**GNAI2 (G protein subunit alpha i2), Chlorocebus sabaeus [A0A0D9RPC3]**

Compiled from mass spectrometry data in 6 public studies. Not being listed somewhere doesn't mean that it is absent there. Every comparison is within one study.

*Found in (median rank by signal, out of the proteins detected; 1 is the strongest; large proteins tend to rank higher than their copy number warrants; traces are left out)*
  COS-7 cells — #310 of 7900 (1 study)
  Vero E6 cells — #460 of 5100 (2 studies, 290 to 630)
  Vero E6 cells (Chlorocebus sabaeus with Severe acute respiratory syndrome coronavirus 2) — #490 of 4300 (5 studies, 400 to 580)